## Proteins co-immunoprecipitating with EZH2 from human IGR37 melanoma cells

EZH2, the methyltransferase of polycomb repressive complex 2, was immunoprecipitated from IGR37 melanoma cells and compared with an isotype IgG control. The study describes a non-canonical interaction between cytosolic EZH2 and IMPDH2, the enzyme that commits inosine monophosphate to GTP synthesis.

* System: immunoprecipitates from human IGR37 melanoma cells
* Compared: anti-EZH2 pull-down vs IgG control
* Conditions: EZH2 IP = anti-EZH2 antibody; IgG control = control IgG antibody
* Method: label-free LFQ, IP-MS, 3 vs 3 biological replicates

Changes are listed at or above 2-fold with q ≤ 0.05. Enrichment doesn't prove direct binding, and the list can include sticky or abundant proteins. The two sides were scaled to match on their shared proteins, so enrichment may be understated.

Of 11 proteins tested, 9 were enriched.

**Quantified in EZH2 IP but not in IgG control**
Gene,Accession,Description,Replicates detected
KIF5B,P33176,Kinesin-1 heavy chain,3/3
IMPDH2,P12268,Inosine-5'-monophosphate dehydrogenase 2,3/3
KLC1,Q07866,Kinesin light chain 1,3/3
EZH2,Q15910,Histone-lysine N-methyltransferase EZH2,3/3
SUZ12,Q15022,Polycomb protein SUZ12,3/3
RBBP4,Q09028,Histone-binding protein RBBP4,3/3
KLC4,Q9NSK0,Kinesin light chain 4,3/3
MTF2,Q9Y483,Metal-response element-binding transcription factor 2,3/3
KLC2,Q9H0B6,Kinesin light chain 2,3/3

Only a short list of proteins separates from the control. Besides EZH2 itself, it holds IMPDH2, the PRC2 subunits SUZ12, RBBP4 and MTF2, and the kinesin-1 motor KIF5B with kinesin light chains 1, 2 and 4.